Title: Drosophila melanogaster Probable beta-hexosaminidase fdl (fdl)

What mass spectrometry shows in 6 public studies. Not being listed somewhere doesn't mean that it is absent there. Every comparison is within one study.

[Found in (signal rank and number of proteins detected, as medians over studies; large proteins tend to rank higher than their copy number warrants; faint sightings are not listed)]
- prepupa	rank 2400 of 6900 (1 study)
- head	rank 2200 of 5300 (3 studies, 2200 to 3100)
- larva	rank 2600 of 5000 (1 study)
- S2R+ cells	rank 2400 of 4200 (1 study)

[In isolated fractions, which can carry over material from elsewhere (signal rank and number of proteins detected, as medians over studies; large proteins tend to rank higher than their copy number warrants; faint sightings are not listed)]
- S2 cells, lipid droplets	rank 1200 of 4100 (1 study)